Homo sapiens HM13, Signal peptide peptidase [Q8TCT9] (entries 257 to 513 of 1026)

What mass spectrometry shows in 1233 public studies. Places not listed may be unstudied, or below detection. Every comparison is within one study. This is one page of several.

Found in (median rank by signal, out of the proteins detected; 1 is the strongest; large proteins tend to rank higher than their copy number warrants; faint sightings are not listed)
- A549-ACE2 cells (Homo sapiens with Severe acute respiratory syndrome-related coronavirus)	no. 1000 of 5700 (1 study)
- bronchial epithelial cells	no. 830 of 3700 (3 studies, 680 to 1800)
- trophoblast stem cells	no. 990 of 5200 (2 studies, 770 to 1200)
- BEAS-2B cells	no. 980 of 5100 (2 studies, 670 to 1300)
- mature monocyte-derived dendritic cells (Homo sapiens with human herpesvirus 1)	no. 840 of 3800 (1 study)
- PEO1 cells	no. 1100 of 6300 (1 study)
- SK-OV-3 cells	no. 920 of 4400 (4 studies, 160 to 2000)
- hepatocyte-like cells	no. 800 of 3300 (1 study)
- pancreatic β-like cell spheroids	no. 680 of 2400 (1 study)
- HSMM-C3 cells	no. 900 of 4100 (1 study)
- MDA-MB-468 cells	no. 1100 of 5600 (5 studies, 720 to 2200)
- NCI-H23 cells	no. 1000 of 5400 (2 studies, 920 to 1200)
- monocyte-derived mature dendritic cells (Homo sapiens with Human alphaherpesvirus 1)	no. 890 of 3900 (1 study)
- naive pluripotent stem cells	no. 930 of 4300 (1 study)
- HFFF2 cells (Homo sapiens with Human betaherpesvirus 5)	no. 1200 of 6800 (1 study)
- MKN cells	no. 680 of 2200 (1 study)
- BT-20 cells	no. 1100 of 6000 (2 studies, 880 to 1400)
- aortic valve	no. 890 of 3800 (1 study)
- monocytes (Homo sapiens with Zika virus)	no. 770 of 2800 (1 study)
- HEK293 cells	no. 1100 of 6000 (46 studies, middle half 650 to 1600)
- ME-1 cells	no. 1100 of 5800 (1 study)
- pancreatic ductal adenocarcinoma cells	no. 550 of 1400 (1 study)
- skeletal muscle myotubes	no. 860 of 3400 (2 studies, 760 to 950)
- pericytes	no. 1200 of 6500 (1 study)
- KYSE-270 cells	no. 1300 of 8300 (1 study)
- CD8+ T cell clones	no. 780 of 2800 (1 study)
- A549-ACE2 cells	no. 1100 of 5700 (3 studies, 980 to 1200)
- T cells	no. 980 of 4400 (5 studies, 680 to 1200)
- induced pluripotent stem cells	no. 1300 of 7300 (17 studies, middle half 950 to 2700)
- epidermis	no. 640 of 1900 (1 study)
- umbilical vein endothelial cells	no. 1100 of 5600 (4 studies, 310 to 1800)
- C3A cells	no. 870 of 3400 (1 study)
- Hs 766T cells	no. 770 of 2700 (1 study)
- HFF cells infected with parasites (Toxoplasma gondii with Homo sapiens)	no. 940 of 4000 (1 study)
- MOLM-13 cells	no. 1300 of 7600 (2 studies, 1100 to 1500)
- olfactory neuroepithelial cells	no. 820 of 2900 (1 study)
- Huh7 cells (Homo sapiens with Poliovirus)	no. 640 of 1800 (1 study)
- colorectal tumor	no. 1100 of 5100 (4 studies, 320 to 1500)
- HAP1 cells	no. 1300 of 7100 (11 studies, middle half 840 to 1900)
- GP2d cells	no. 1200 of 6200 (1 study)
- neuroepithelial stem cells	no. 860 of 3200 (1 study)
- LM3 cells	no. 1100 of 5300 (1 study)
- Huh7 cells (Homo sapiens with Zika virus)	no. 650 of 1800 (1 study)
- foreskin fibroblasts	no. 840 of 3000 (3 studies, 780 to 1300)
- pericytes (Homo sapiens with Human immunodeficiency virus 1 with Severe acute respiratory syndrome coronavirus 2)	no. 1200 of 6500 (1 study)
- myospheres	no. 760 of 2500 (1 study)
- A549-ACE2 cells (Homo sapiens with Severe acute respiratory syndrome coronavirus 2)	no. 1200 of 5700 (3 studies, 1000 to 1200)
- OV231 cells	no. 1300 of 7200 (1 study)
- RKO cells	no. 1100 of 5200 (9 studies, middle half 920 to 1500)
- NCI-H1650 cells	no. 900 of 3300 (1 study)
- SKM-1 cells	no. 1200 of 6000 (1 study)
- Caki-2 cells	no. 890 of 3300 (1 study)
- HFE cells	no. 640 of 1700 (1 study)
- meibomian gland carcinoma cells	no. 960 of 3800 (1 study)
- 143B cells	no. 1100 of 4500 (1 study)
- dermal lymphatic endothelial cells	no. 1100 of 4600 (1 study)
- SCaBER cells	no. 1200 of 5400 (1 study)
- bone marrow stromal stem cells	no. 960 of 3700 (1 study)
- 786-O cells	no. 590 of 1400 (2 studies, 180 to 990)
- MUTZ-3 cells	no. 1000 of 4200 (1 study)
- thoracic aorta	no. 1300 of 6800 (1 study)
- HEL92.1.7 cells	no. 1200 of 5800 (1 study)
- mobilized peripheral blood CD34+ cells	no. 1500 of 8300 (1 study)
- A549-hACE2 cells	no. 1300 of 6700 (1 study)
- neuroblastoma cells	no. 840 of 2700 (2 studies, 490 to 1200)
- U251 cells	no. 1200 of 5400 (3 studies, 1200 to 1400)
- iPSC-derived cardiac cells	no. 1300 of 6800 (1 study)
- iPSC-derived neuronal cells	no. 1400 of 7600 (1 study)
- KGN cells	no. 1000 of 4100 (3 studies, 890 to 1600)
- UPMM2 cells	no. 890 of 3000 (1 study)
- THP-1 cells	no. 1200 of 5500 (14 studies, middle half 720 to 1500)
- A549-hACE2 cells (Homo sapiens with Severe acute respiratory syndrome coronavirus 2)	no. 1300 of 6700 (1 study)
- 2102Ep cells	no. 920 of 3200 (1 study)
- BT-474 cells	no. 1300 of 6100 (3 studies, 1200 to 2400)
- liver microtissues	no. 600 of 1300 (1 study)
- bone marrow plasma cells	no. 1200 of 4900 (2 studies, 650 to 1700)
- LP-1 cells	no. 1500 of 8100 (1 study)
- hepatic progenitor cells	no. 970 of 3400 (1 study)
- LNCaP AI cells	no. 1400 of 6700 (1 study)
- LS180 cells	no. 1800 of 11000 (1 study)
- A549 cells (Homo sapiens with Influenza A virus)	no. 1400 of 7100 (4 studies, 430 to 1800)
- pancreatic cancer cell lines	no. 1000 of 3500 (1 study)
- H226 cells	no. 950 of 3100 (1 study)
- ovarian tumor	no. 1500 of 7300 (3 studies, 590 to 1800)
- exocrine pancreas parenchyma	no. 840 of 2500 (1 study)
- SCC13 cells	no. 1100 of 4400 (1 study)
- SK-HEP-1 cells	no. 1000 of 3600 (1 study)
- PLB-985 cells	no. 1300 of 5900 (1 study)
- DKFZ-BT66 cells	no. 1300 of 5700 (1 study)
- UPMM3 cells	no. 970 of 3200 (1 study)
- organotypic epidermis	no. 1400 of 6700 (1 study)
- pericytes (Homo sapiens with Severe acute respiratory syndrome coronavirus 2)	no. 1400 of 6500 (1 study)
- KMS-34 cells	no. 1200 of 4700 (1 study)
- embryo	no. 600 of 1200 (1 study)
- SUM159PT cells	no. 1300 of 5600 (5 studies, 1100 to 1600)
- MV4-11 cells	no. 1400 of 6300 (6 studies, 940 to 1500)
- urothelial tumor cells	no. 1100 of 3700 (1 study)
- myotubes	no. 870 of 2500 (3 studies, 440 to 1500)
- SIG-M5 cells	no. 1300 of 5800 (1 study)
- giant cell tumor of bone cells	no. 1500 of 7000 (1 study)
- urothelial tumoroids	no. 1100 of 3800 (1 study)
- KM12L4a cells	no. 1300 of 5600 (1 study)
- MM6 cells	no. 1300 of 5900 (1 study)
- Ramos cells	no. 1200 of 4500 (5 studies, 400 to 1400)
- SGBS preadipocytes	no. 900 of 2600 (1 study)
- tonsil	no. 1200 of 5000 (1 study)
- jejunal mucosa	no. 1400 of 6400 (1 study)
- iPSC-derived cardiomyocyte differentiation culture	no. 1200 of 4400 (1 study)
- lung tumor	no. 1200 of 4700 (5 studies, 680 to 1900)
- NCH82 cells	no. 900 of 2600 (1 study)
- SK-N-BE(2) cells	no. 1400 of 6600 (2 studies, 1300 to 1600)
- trophectoderm stem cells	no. 970 of 3000 (1 study)
- synovial membrane	no. 1500 of 7000 (1 study)
- pheochromocytoma cells	no. 1100 of 3600 (1 study)
- CD8+ T cells	no. 960 of 2900 (1 study)
- U1 cells (Homo sapiens with Human immunodeficiency virus 1)	no. 1400 of 6400 (1 study)
- Mast97 cells	no. 1700 of 8700 (1 study)
- LPS141 cells	no. 1500 of 6600 (1 study)
- KG-1 cells	no. 1400 of 6000 (1 study)
- SEM cells	no. 1600 of 8100 (1 study)
- OPM-2 cells	no. 1600 of 8100 (1 study)
- HEK293T cells	no. 1400 of 5600 (37 studies, middle half 1000 to 1900)
- SW620 cells	no. 1300 of 5000 (6 studies, 560 to 2200)
- AML blasts	no. 1400 of 5800 (2 studies, 1200 to 1500)
- sputum	no. 860 of 2200 (2 studies, 590 to 1100)
- MEL202 R625G-DEG cells	no. 1600 of 7900 (1 study)
- granulosa cells	no. 1200 of 4000 (4 studies, 450 to 1300)
- HBEC3-KT cells	no. 1200 of 4600 (1 study)
- KG-1a cells	no. 1400 of 6000 (1 study)
- TIG-3 cells	no. 1500 of 6700 (1 study)
- jejunal enterocytes	no. 1400 of 6200 (1 study)
- Mono-Mac-6 cells	no. 1400 of 6000 (1 study)
- LUHMES cells	no. 1300 of 4700 (2 studies, 940 to 1600)
- anterior lens capsule	no. 1400 of 5500 (1 study)
- MO3.13 cells	no. 910 of 2400 (2 studies, 650 to 1200)
- pancreatic stellate cells	no. 1200 of 4200 (1 study)
- H292 cells	no. 770 of 1700 (1 study)
- pancreatic stroma	no. 840 of 2000 (1 study)
- colon mucosa	no. 1200 of 4200 (3 studies, 950 to 2000)
- adipocytes	no. 1100 of 3700 (2 studies, 870 to 1400)
- K562 cells	no. 1600 of 6900 (17 studies, middle half 1100 to 2000)
- hTERT RPE-1 cells	no. 1600 of 7100 (3 studies, 1100 to 2100)
- stem cell-derived cerebral organoids	no. 1400 of 5600 (1 study)
- HCCLM3 cells	no. 1400 of 5800 (1 study)
- NCI-H929 cells	no. 1700 of 8500 (1 study)
- peripheral blood mononuclear cells	no. 1500 of 5900 (5 studies, 1000 to 1600)
- A549 cells (Homo sapiens with Human adenovirus C serotype 5)	no. 1400 of 5600 (1 study)
- Jurkat cells	no. 1500 of 6500 (13 studies, middle half 1200 to 1900)
- OMM2.5 cells	no. 1100 of 3400 (1 study)
- keratinocytes	no. 1200 of 4100 (6 studies, 840 to 2400)
- cancer-associated fibroblasts	no. 1600 of 6700 (2 studies, 1100 to 2000)
- pancreatic neuroendocrine neoplasm	no. 1600 of 7000 (1 study)
- SH-SY5Y cells	no. 1600 of 7300 (14 studies, middle half 1200 to 1900)
- breast cell lines	no. 930 of 2300 (1 study)
- Panc 10.05 cells	no. 1400 of 5500 (1 study)
- differentiated neurons	no. 1100 of 3200 (1 study)
- cultured adipocytes	no. 1500 of 6000 (1 study)
- brown adipocytes	no. 1100 of 3100 (1 study)
- iPSC-derived skeletal muscle cells	no. 660 of 1200 (1 study)
- pancreatic islets	no. 1300 of 4700 (3 studies, 590 to 1900)
- Huh7 cells (Homo sapiens with Severe acute respiratory syndrome coronavirus 2)	no. 1500 of 5900 (2 studies, 490 to 2500)
- KCNR cells	no. 1800 of 8700 (1 study)
- CHLA-266 cells	no. 1000 of 2700 (1 study)
- HCT116 cells	no. 1400 of 5400 (32 studies, middle half 1100 to 1700)
- skin	no. 1100 of 3000 (7 studies, 430 to 2300)
- transplanted colon organoids	no. 1400 of 4700 (1 study)
- adipose-derived stem cells	no. 1100 of 3100 (1 study)
- ML-2 cells	no. 1500 of 5800 (1 study)
- oral squamous cell carcinoma tissue	no. 820 of 1700 (1 study)
- OECM-1 cells	no. 1600 of 6700 (1 study)
- Caki-1 cells	no. 940 of 2200 (3 studies, 870 to 1300)
- H1688 cells	no. 930 of 2200 (1 study)
- A-498 cells	no. 1500 of 5300 (2 studies, 700 to 2200)
- OE19 cells	no. 1100 of 3200 (1 study)
- PC-3 and PC-3M cells	no. 1000 of 2600 (1 study)
- OCI-AML5 cells	no. 1600 of 5900 (1 study)
- UPMD2 cells	no. 1100 of 3200 (1 study)
- SD-1 cells	no. 1500 of 5700 (1 study)
- T-ALL cells	no. 1800 of 7500 (1 study)
- mesenchymal stem cells	no. 1400 of 4800 (4 studies, 520 to 3800)
- 92-1 cells	no. 1100 of 2900 (1 study)
- NCI-H838 cells	no. 1100 of 3100 (1 study)
- DLD-1 cells	no. 1300 of 4200 (8 studies, middle half 940 to 1600)
- skull	no. 1500 of 5100 (1 study)
- QBI-293 cells	no. 1700 of 7000 (1 study)
- NALM-6 cells	no. 1800 of 8100 (1 study)
- COR-L24 cells	no. 1900 of 8500 (1 study)
- adrenal gland	no. 1700 of 6900 (2 studies, 1600 to 1900)
- brain microvascular endothelial cells	no. 1400 of 4900 (5 studies, 700 to 1500)
- BT40 cells	no. 1400 of 4600 (1 study)
- A549 cells (Homo sapiens with Influenza B virus)	no. 1500 of 5300 (1 study)
- limbal epithelial stem cells	no. 1300 of 4100 (1 study)
- patient-derived glioblastoma cells	no. 1300 of 4100 (1 study)
- cardiac microtissue	no. 1200 of 3300 (1 study)
- kidney organoids	no. 1400 of 4200 (1 study)
- SK-BR-3 cells	no. 1600 of 5600 (3 studies, 1100 to 2700)
- Capan-2 cells	no. 1300 of 3700 (2 studies, 980 to 1600)
- iPSC-derived podocytes	no. 1200 of 3400 (1 study)
- bronchial epithelial cells (Homo sapiens with Severe acute respiratory syndrome coronavirus 2)	no. 1500 of 5400 (1 study)
- bronchial epithelial cells (Homo sapiens with Severe acute respiratory syndrome-related coronavirus)	no. 1600 of 5400 (1 study)
- monocytes	no. 1100 of 2900 (4 studies, 700 to 1700)
- bone marrow mesenchymal stromal cells	no. 1500 of 4800 (2 studies, 520 to 2400)
- olfactory bulb	no. 1200 of 3300 (1 study)
- MM.1S cells	no. 1600 of 5600 (8 studies, middle half 730 to 3000)
- LS174T cells	no. 1500 of 4700 (2 studies, 750 to 2200)
- SNU-423 cells	no. 1700 of 6600 (1 study)
- Merkel cell carcinoma xenograft tumor (Homo sapiens with Mus musculus)	no. 2200 of 11000 (1 study)
- endometrial stromal cells	no. 760 of 1300 (1 study)
- HL-60 cells	no. 1600 of 5500 (4 studies, 890 to 3400)
- head and neck squamous cell carcinoma tumor	no. 2000 of 9200 (1 study)
- HPAF-II cells	no. 1100 of 2700 (3 studies, 420 to 1200)
- HBLAK cells	no. 1000 of 2400 (1 study)
- MAST109 cells	no. 2000 of 8700 (1 study)
- colon goblet cells	no. 1800 of 6800 (1 study)
- OCI-Ly1 cells	no. 1900 of 7900 (1 study)
- UM-UC-3 cells	no. 1400 of 4100 (2 studies, 1100 to 1700)
- skin organoid epidermis	no. 1800 of 7100 (1 study)
- platelets	no. 1300 of 3600 (2 studies, 880 to 1700)
- ECRF24 cells	no. 1200 of 3300 (1 study)
- HUVEC-CS cells	no. 1700 of 5900 (1 study)
- 1321N1 cells	no. 2200 of 11000 (1 study)
- EOL-1 cells	no. 1700 of 5900 (1 study)
- iPSC-derived myoblasts	no. 1600 of 5700 (1 study)
- iPSC-derived neurons	no. 1800 of 6800 (6 studies, 1000 to 2500)
- LM2 cells	no. 1900 of 7400 (1 study)
- enteroids	no. 1700 of 6300 (1 study)
- iPSC-derived cardiomyocytes	no. 1500 of 4600 (8 studies, middle half 1000 to 1700)
- SK-MEL-239 cells	no. 1500 of 4700 (1 study)
- lymphoma cell lines	no. 2100 of 9100 (1 study)
- coronary artery endothelial cells	no. 1400 of 3900 (2 studies, 1100 to 1600)
- OCI-AML3 cells	no. 1400 of 4300 (3 studies, 950 to 2300)
- Patu-T cells	no. 1200 of 2800 (1 study)
- N/TERT keratinocytes	no. 1500 of 4700 (1 study)
- CD34+ bone marrow cells	no. 1400 of 4100 (1 study)
- tumor	no. 1700 of 6200 (1 study)
- iPS cells	no. 1300 of 3400 (5 studies, 870 to 2200)
- RPE1 cells	no. 1600 of 5100 (2 studies, 1300 to 1900)
- subcutaneous adipose tissue	no. 1500 of 4800 (2 studies, 770 to 2300)
- SET-2 cells	no. 1700 of 5900 (1 study)
- SK-N-BE(2) cells (Homo sapiens with Human alphaherpesvirus 3)	no. 1700 of 5600 (1 study)
- HCT-15 cells	no. 1700 of 5900 (2 studies, 840 to 2600)
- hepatocytes	no. 1400 of 3800 (6 studies, 730 to 1700)
- JJN-3 cells	no. 2100 of 8400 (1 study)
- chorionic villi	no. 870 of 1500 (1 study)
- A1847 cells	no. 1500 of 4400 (1 study)
- stem cell-derived cardiomyocyte aggregates	no. 1400 of 4000 (1 study)
- distal colon	no. 890 of 1600 (1 study)
- liver	no. 1600 of 4700 (19 studies, middle half 1300 to 1900)
- breast tumor	no. 1500 of 4100 (5 studies, 1100 to 2400)
- RD cells (Homo sapiens with Enterovirus A71)	no. 1200 of 2600 (1 study)
- ileum	no. 1400 of 3500 (1 study)
- LN-18 cells	no. 1100 of 2300 (1 study)
- blood platelets	no. 1300 of 3200 (3 studies, 1000 to 2300)
- pluripotent stem cell-derived neurons	no. 1500 of 4100 (1 study)
- blood	no. 1300 of 3400 (1 study)
- ACH-3P cells	no. 1200 of 2600 (1 study)
- adrenal medulla	no. 1100 of 2400 (1 study)